## susA Neopullulanase SusA in Bacteroides thetaiotaomicron

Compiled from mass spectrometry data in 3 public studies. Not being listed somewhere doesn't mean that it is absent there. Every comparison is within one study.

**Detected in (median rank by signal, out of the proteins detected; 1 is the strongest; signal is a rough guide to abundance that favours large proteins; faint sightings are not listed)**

* cultured cells (Bacteroides thetaiotaomicron with Agathobacter rectalis) [no. 510 of 2000 (1 study)]

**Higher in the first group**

* Bacteroides thetaiotaomicron VPI-5482 cultures in minimal medium; mucin vs glucose as sole carbon source: quantified only in Mucin (n=3)
* Bacteroides thetaiotaomicron VPI-5482 cultures in minimal medium; soy protein vs glucose as sole carbon source: quantified only in Soy protein (n=3)

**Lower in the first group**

* Bacteroides thetaiotaomicron VPI-5482 cultures in minimal medium; egg-white protein vs yeast protein as sole carbon source: quantified only in Yeast protein (n=4)

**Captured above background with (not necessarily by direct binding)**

* lysate of Bacteroides thetaiotaomicron grown on maltose; activity-based probe 2d pull-down vs no-probe DMSO control: quantified only in with probe (n=2)